## Adpgk – ADP-dependent glucokinase in Mus musculus (entries 1 to 171 of 342)

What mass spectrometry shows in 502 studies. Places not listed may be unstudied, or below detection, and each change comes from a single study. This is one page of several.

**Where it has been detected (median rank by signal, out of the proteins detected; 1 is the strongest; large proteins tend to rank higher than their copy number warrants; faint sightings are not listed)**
- bone marrow neutrophils  rank 100 of 3700 (4 studies, 83 to 250)
- lung neutrophils  rank 150 of 4000 (2 studies, 74 to 220)
- Hoxb8-derived neutrophils  rank 180 of 3900 (1 study)
- monocytic MDSCs  rank 210 of 1900 (1 study)
- bone marrow myeloid cells  rank 100 of 300 (1 study)
- bone marrow  rank 320 of 2600 (5 studies, 130 to 850)
- blood myeloid cells  rank 510 of 6000 (1 study)
- calvaria  rank 490 of 4600 (1 study)
- lineage-negative bone marrow cells  rank 480 of 4000 (1 study)
- liver-recruited macrophages  rank 550 of 4600 (1 study)
- splenic red pulp macrophages  rank 690 of 6400 (1 study)
- forearm bone  rank 730 of 6400 (1 study)
- synovial fluid  rank 420 of 2000 (1 study)
- pelvis  rank 750 of 6100 (1 study)
- lymph node fibroblastic reticular cells  rank 530 of 2800 (1 study)
- oocytes and preimplantation embryos  rank 530 of 2600 (1 study)
- gonadal white adipocytes  rank 950 of 7600 (1 study)
- femur  rank 900 of 6200 (1 study)
- late 2-cell embryo  rank 860 of 5200 (2 studies, 750 to 960)
- late 1-cell embryo  rank 880 of 5200 (2 studies, 770 to 1000)
- MII oocytes  rank 930 of 5200 (3 studies, 700 to 1000)
- J774A.1 cells  rank 1000 of 5900 (1 study)
- liver endothelial cells  rank 890 of 4100 (1 study)
- saliva  rank 730 of 2700 (1 study)
- Y1 cells  rank 840 of 3400 (1 study)
- preosteoclasts  rank 1100 of 5600 (1 study)
- pericytes  rank 1100 of 5000 (1 study)
- cancer-associated fibroblasts  rank 1100 of 5500 (1 study)
- spinal cord macrophages  rank 1500 of 8400 (1 study)
- pancreas  rank 1300 of 7000 (3 studies, 920 to 1600)
- 2-cell embryo  rank 700 of 1800 (2 studies, 630 to 780)
- pulmonary artery smooth muscle cells  rank 780 of 2200 (1 study)
- RAW264.7 cells  rank 1200 of 5100 (4 studies, 900 to 1400)
- germinal vesicle oocytes  rank 1000 of 3800 (2 studies, 1000 to 1100)
- ovary  rank 1500 of 6900 (2 studies, 1400 to 1500)
- hepatocellular carcinoma tumor  rank 600 of 1100 (1 study)
- leukemia stem cells  rank 1400 of 6100 (2 studies, 620 to 2200)
- GT1-7 cells  rank 1100 of 3700 (1 study)
- superior mesenteric artery  rank 900 of 2400 (1 study)
- bone marrow-derived dendritic cells  rank 990 of 2900 (2 studies, 780 to 1200)
- full-grown oocytes  rank 1000 of 3200 (2 studies, 900 to 1200)
- mini-oocytes  rank 1400 of 6000 (1 study)
- oocytes  rank 1100 of 3600 (5 studies, 900 to 1300)
- 1-cell embryo  rank 840 of 2000 (2 studies, 810 to 870)
- NCU10K cells  rank 1100 of 3600 (1 study)
- 4-cell embryo  rank 780 of 1700 (4 studies, 700 to 950)
- Neuro-2a cells  rank 1400 of 5200 (4 studies, 540 to 1500)
- glomerular endothelial cells  rank 1200 of 4000 (1 study)
- ileum  rank 1500 of 6100 (1 study)
- AML cells  rank 1500 of 5600 (1 study)
- spleen B cells  rank 1500 of 5900 (2 studies, 1500 to 1600)
- hematopoietic progenitor cells  rank 1600 of 6600 (1 study)
- embryo head  rank 1700 of 7400 (1 study)
- kidney abscess (Mus musculus with Staphylococcus aureus)  rank 930 of 2100 (1 study)
- aorta  rank 1400 of 4600 (2 studies, 450 to 2300)
- LLC cells  rank 1500 of 5500 (1 study)
- KP-1 cells  rank 1200 of 3600 (1 study)
- spleen  rank 1700 of 7000 (10 studies, middle half 1200 to 1900)
- C2C12 cells  rank 1600 of 6100 (2 studies, 1600 to 1700)
- LM3 cells  rank 1600 of 5800 (1 study)
- embryo  rank 1500 of 5400 (2 studies, 1100 to 2000)
- visceral adipose tissue  rank 1700 of 6300 (2 studies, 1300 to 2000)
- cortical cultures (Mus musculus with Human alphaherpesvirus 1)  rank 1300 of 4100 (1 study)
- tear fluid  rank 700 of 1100 (1 study)
- bone marrow inflammatory monocytes  rank 1700 of 6700 (1 study)
- MutuDC cells  rank 1700 of 6400 (1 study)
- subcutaneous adipose tissue  rank 1700 of 6200 (2 studies, 1400 to 2000)
- morula  rank 1400 of 4300 (2 studies, 1200 to 1700)
- hepatocytes  rank 1800 of 6600 (3 studies, 1200 to 3200)
- gastruloids  rank 1600 of 5000 (1 study)
- intestinal epithelial cells  rank 1900 of 7300 (1 study)
- bEnd.3 cells  rank 1600 of 5300 (2 studies, 1300 to 2000)
- head  rank 1700 of 5800 (1 study)
- neural stem cells  rank 1400 of 4000 (3 studies, 1400 to 3100)
- calvarial osteoblasts  rank 1600 of 4800 (1 study)
- naive CD8+ T cells  rank 1600 of 4700 (2 studies, 1300 to 1800)
- spinal cord neural stem cells  rank 1700 of 5400 (1 study)
- Hoxb8 progenitor cells  rank 1600 of 4800 (1 study)
- TtT/GF cells  rank 1000 of 2000 (1 study)
- embryonic fibroblasts  rank 1700 of 5300 (24 studies, middle half 1300 to 2200)
- metaphase II oocytes  rank 940 of 1600 (1 study)
- lung adenocarcinoma cells  rank 1800 of 5500 (1 study)
- small cell lung cancer cells  rank 1800 of 5700 (1 study)
- cardiac outflow tract  rank 1900 of 6200 (1 study)
- Ba/F3 cells  rank 1700 of 4900 (3 studies, 1300 to 1800)
- spermatocytes  rank 2000 of 7000 (1 study)
- immortalized bone marrow-derived macrophages  rank 1700 of 5100 (3 studies, 990 to 2400)
- cultured microglia  rank 2000 of 7000 (1 study)
- marginal zone B cells  rank 1700 of 4900 (1 study)
- splenic marginal zone B cells  rank 1700 of 4900 (1 study)
- naive CD4+ T cells  rank 1400 of 3500 (4 studies, 950 to 2600)
- proximal colon  rank 1900 of 5900 (1 study)
- skin fibroblasts  rank 1800 of 5400 (1 study)
- anterior presomitic mesoderm  rank 2100 of 7500 (1 study)
- nucleus pulposus  rank 1600 of 4300 (1 study)
- somites  rank 2100 of 7500 (1 study)
- inhibitory forebrain neurons  rank 1500 of 3800 (1 study)
- fibroblasts  rank 2000 of 6400 (2 studies, 1900 to 2000)
- distal colon  rank 1900 of 6000 (1 study)
- granulosa cells  rank 1400 of 3200 (1 study)
- BV-2 cells  rank 2000 of 6200 (3 studies, 1400 to 2300)
- skin  rank 1900 of 5500 (2 studies, 1500 to 2200)
- peritoneal macrophages  rank 2100 of 6800 (1 study)
- BMA3.1A7 cells  rank 1900 of 5500 (1 study)
- blastocyst  rank 1700 of 4300 (4 studies, 1200 to 2300)
- lung  rank 2000 of 5700 (16 studies, middle half 1800 to 2700)
- MIN6 cells  rank 1900 of 5600 (2 studies, 550 to 3300)
- tenocytes  rank 2000 of 6200 (1 study)
- B cells  rank 2000 of 6000 (3 studies, 1700 to 2900)
- activated B cells  rank 2300 of 7800 (2 studies, 2200 to 2400)
- immortalized macrophages  rank 1800 of 4900 (1 study)
- T-cell blasts  rank 1700 of 4100 (1 study)
- muscle stem cells  rank 2000 of 5900 (2 studies, 1800 to 2200)
- osteoclasts  rank 1500 of 3400 (1 study)
- mIMCD-3 cells  rank 1900 of 5100 (2 studies, 1500 to 2200)
- B16-F10 cells  rank 2300 of 7400 (1 study)
- 8-cell embryo  rank 1300 of 2400 (3 studies, 930 to 1300)
- testis  rank 2000 of 5900 (7 studies, 1800 to 4100)
- EpH4 cells  rank 1100 of 1800 (1 study)
- bone marrow-derived dendritic cells (Mus musculus with Murine coronavirus)  rank 1300 of 2600 (1 study)
- intestine  rank 2000 of 5300 (2 studies, 1600 to 2300)
- CD8+ T cells  rank 2200 of 6500 (14 studies, middle half 1900 to 2400)
- kidney glomerulus  rank 2500 of 8800 (1 study)
- posterior presomitic mesoderm  rank 2300 of 7400 (1 study)
- colon epithelium (Mus musculus with Citrobacter rodentium)  rank 2200 of 6300 (1 study)
- cortical cultures  rank 1800 of 4200 (1 study)
- mixed forebrain culture  rank 1600 of 3300 (1 study)
- neural retina  rank 2200 of 6200 (2 studies, 1900 to 2400)
- small intestine epithelium  rank 1800 of 4200 (2 studies, 1700 to 1900)
- MEF cells  rank 2000 of 5100 (1 study)
- peritoneal mast cells  rank 1900 of 4700 (1 study)
- induced regulatory T cells  rank 1700 of 3800 (1 study)
- soleus muscle  rank 2000 of 5100 (2 studies, 1500 to 2500)
- cytotoxic T cells  rank 2300 of 6600 (5 studies, 2200 to 2600)
- embryonic stem cells  rank 2000 of 5200 (20 studies, middle half 1700 to 2700)
- bone marrow monocytes  rank 1800 of 4100 (1 study)
- B16 cells  rank 2100 of 5600 (1 study)
- bone marrow pro/pre-B cells  rank 1800 of 4200 (1 study)
- fetal liver HSPCs  rank 1700 of 3800 (1 study)
- alveolar macrophages  rank 1800 of 4000 (1 study)
- prostate  rank 1600 of 3100 (2 studies, 1500 to 1700)
- CD4+ T cells  rank 2300 of 6600 (8 studies, middle half 1800 to 2700)
- blood progenitor cells  rank 2600 of 8300 (1 study)
- CLU177 cells  rank 1900 of 4100 (1 study)
- 3T3-L1 adipocytes  rank 1600 of 3000 (1 study)
- KPK cells  rank 1800 of 3700 (1 study)
- lung fibroblasts  rank 2400 of 7100 (1 study)
- thymus  rank 2600 of 7800 (3 studies, 1500 to 4300)
- spermatogonia  rank 2300 of 5900 (2 studies, 2000 to 2500)
- aortic root  rank 1500 of 2400 (1 study)
- lens  rank 1600 of 3100 (2 studies, 1400 to 1800)
- colon  rank 2600 of 7500 (5 studies, 1800 to 3000)
- microglia  rank 2200 of 5600 (10 studies, middle half 1800 to 3000)
- bone marrow-derived macrophages  rank 2000 of 4300 (12 studies, middle half 1600 to 3300)
- astrocytes  rank 2500 of 6800 (2 studies, 2300 to 2700)
- sperm  rank 2000 of 4600 (2 studies, 2000 to 2100)
- brown adipose tissue  rank 2300 of 6000 (5 studies, 1500 to 3700)
- jejunum  rank 2300 of 5400 (3 studies, 2100 to 3200)
- pancreatic islets  rank 2600 of 7200 (4 studies, 2000 to 3000)
- liver sinusoidal endothelial cells  rank 2500 of 6500 (1 study)
- circle of Willis  rank 2000 of 4000 (1 study)
- podocytes  rank 2300 of 5500 (2 studies, 1300 to 3400)
- cerebral microvessels  rank 1500 of 2300 (1 study)
- gastric epithelial cells  rank 2100 of 4400 (1 study)
- IMG microglial cells  rank 2800 of 7700 (2 studies, 2400 to 3200)
- neuroblastoma tumor  rank 2900 of 8200 (2 studies, 2600 to 3200)
- CT26 cells  rank 1500 of 2100 (1 study)
- mesangial cells  rank 1900 of 3500 (1 study)
- Pfa1 cells  rank 2000 of 4100 (1 study)
- hepatoma cells  rank 3000 of 8600 (1 study)
- peritoneal exudate cells  rank 2200 of 4700 (1 study)